**DG 20:3_22:0**

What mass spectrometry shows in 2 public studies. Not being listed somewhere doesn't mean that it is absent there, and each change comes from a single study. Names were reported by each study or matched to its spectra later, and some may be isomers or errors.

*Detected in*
  liver (Mus musculus); 1 study
  liver tumor (Mus musculus); 1 study

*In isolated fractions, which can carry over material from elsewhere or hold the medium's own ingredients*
  SH-SY5Y cells, endolysosomes (Homo sapiens); 1 study